**Collagen type IV alpha 2 chain (COL4A2), Equus caballus**

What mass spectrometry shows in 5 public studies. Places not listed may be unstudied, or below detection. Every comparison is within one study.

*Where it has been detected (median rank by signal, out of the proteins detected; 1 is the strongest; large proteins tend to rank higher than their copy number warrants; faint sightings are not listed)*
deep digital flexor tendon: no. 460 of 3900 (1 study)
superficial digital flexor tendon: no. 640 of 4600 (1 study)
common digital extensor tendon: no. 810 of 3800 (1 study)
left ventricle: no. 700 of 2700 (1 study)
right atrium: no. 800 of 3000 (1 study)
left atrium: no. 1200 of 2800 (2 studies, 770 to 1600)
articular cartilage: no. 1200 of 3000 (1 study)

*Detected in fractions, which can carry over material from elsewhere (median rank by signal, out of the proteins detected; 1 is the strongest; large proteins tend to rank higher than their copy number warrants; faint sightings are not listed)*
myofibroblasts, culture medium: no. 56 of 610 (1 study)
co-culture, culture medium: no. 160 of 600 (1 study)

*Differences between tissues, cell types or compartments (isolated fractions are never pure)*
deep digital flexor tendon vs common digital extensor tendon [Equus caballus]: 2.1× higher (n=19)